Candida albicans IFR2 (Ifr2p) [A0A1D8PSE7]

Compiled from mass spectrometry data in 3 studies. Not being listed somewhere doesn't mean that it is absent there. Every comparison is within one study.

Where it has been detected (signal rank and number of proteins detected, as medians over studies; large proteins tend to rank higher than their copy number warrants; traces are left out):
cultured cells [no. 490 of 3800 (2 studies, 380 to 610)]
bone marrow-derived macrophages (Mus musculus with Candida albicans) [no. 1800 of 9300 (1 study)]

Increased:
Candida albicans SC5314 cells; YNB-NAG vs YNB minimal medium: 1.8× (n=4)
Candida albicans SC5314 cells; Lee medium vs YNB minimal medium: 2.6× (n=4)